## Tmed5, Transmembrane emp24 domain-containing protein 5, Rattus norvegicus

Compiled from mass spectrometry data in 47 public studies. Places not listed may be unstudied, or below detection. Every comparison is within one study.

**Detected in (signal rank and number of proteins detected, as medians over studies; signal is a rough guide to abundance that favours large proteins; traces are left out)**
• primary hepatocytes — rank 620 of 2200 (1 study)
• kidney tubules — rank 1100 of 5900 (1 study)
• glomerulus — rank 1100 of 6200 (1 study)
• liver — rank 940 of 3300 (12 studies, middle half 750 to 1300)
• lung — rank 1300 of 5100 (3 studies, 930 to 2400)
• biotube graft — rank 770 of 1600 (1 study)
• blood — rank 730 of 1400 (1 study)
• kidney — rank 1400 of 5100 (5 studies, 1000 to 3800)
• bone marrow mesenchymal stromal cells — rank 1700 of 7300 (1 study)
• spleen — rank 1100 of 2600 (1 study)
• R28 cells — rank 1400 of 4200 (1 study)
• spinal cord — rank 2000 of 5500 (4 studies, 850 to 3400)
• heart primordium — rank 2300 of 7200 (1 study)
• heart — rank 2000 of 4200 (3 studies, 960 to 3500)
• testis — rank 1600 of 2900 (1 study)
• cardiomyocytes — rank 2100 of 4700 (2 studies, 950 to 3300)
• primitive heart tube — rank 2700 of 7100 (1 study)
• skeletal muscle — rank 1600 of 2600 (2 studies, 910 to 2400)
• submandibular gland — rank 2300 of 4700 (1 study)
• brain — rank 1900 of 2800 (3 studies, 1800 to 5300)
• astrocytes — rank 2100 of 3700 (1 study)
• atrial cardiomyocytes — rank 2400 of 4400 (1 study)
• left atrium — rank 2700 of 5600 (1 study)
• thymus — rank 2300 of 3800 (1 study)
• trigeminal ganglion — rank 2600 of 4800 (1 study)
• right atrium — rank 2800 of 5700 (1 study)
• NR8383 cells — rank 2900 of 6000 (1 study)
• left ventricle — rank 2900 of 5400 (1 study)
• oligodendrocyte precursor cells — rank 2400 of 3400 (1 study)
• heart left ventricle — rank 2600 of 3900 (1 study)
• INS-1E cells — rank 4500 of 10000 (1 study)
• right ventricle — rank 3400 of 5300 (1 study)
• cortical neurons — rank 3200 of 4700 (1 study)
• cultured neuronal cells — rank 3900 of 6300 (1 study)
• neurointermediate lobe of pituitary — rank 4800 of 7800 (1 study)
• hippocampus — rank 5500 of 8500 (2 studies)

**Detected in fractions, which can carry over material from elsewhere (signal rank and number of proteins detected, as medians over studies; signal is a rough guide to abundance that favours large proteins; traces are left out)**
• liver, microsomes — rank 1200 of 5400 (1 study)
• INS-1E cells, membranes — rank 2200 of 9300 (1 study)

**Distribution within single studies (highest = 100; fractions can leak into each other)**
• liver 100, skeletal muscle 28, kidney 26, lung 25, down to testis 9
• microvascular fragment spheroids 100, angiotumoroids 82, tumor cell spheroids 45
• fractions of INS-1E cells: membranes 100, whole 32, nucleus 20

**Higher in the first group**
• angiotumoroid (tumor cells plus microvascular fragments) vs tumor cell spheroid — angiotumoroids of primary rat breast tumor cells co-cultured with adipose-derived microvascular fragments in low-attachment culture vs spheroids of primary rat breast tumor cells grown in low-attachment culture — 1.8-fold (n=4)

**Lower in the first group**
• ZSF1 obese HFpEF vs WKY control — liver of rats — 1.6-fold (n=5)

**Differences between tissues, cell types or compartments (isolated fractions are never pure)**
• brain vs liver — Rattus norvegicus — 3.2-fold lower (n=3)
• membrane fraction vs total lysate — Rattus norvegicus INS-1E cells — 2.4-fold higher (n=3)
• nucleus vs total lysate — Rattus norvegicus INS-1E cells — 1.6-fold lower (n=3)
• liver vs brain — Rattus norvegicus — 9.3-fold higher (n=8, technical repeats)
• lung vs kidney — Rattus norvegicus — 1.5-fold higher (n=4)
• skeletal muscle vs liver, both fresh frozen — Rattus norvegicus — 4.1-fold lower (n=4)
• right atrium vs right ventricle — heart tissue of rats — 1.8-fold higher (n=3)
• skeletal muscle vs heart — Rattus norvegicus — 2.6-fold higher (n=8, technical repeats)
• testis vs liver, both fresh frozen — Rattus norvegicus — 6.3-fold lower (n=4)
• testis vs liver — Rattus norvegicus — 3-fold lower (n=3)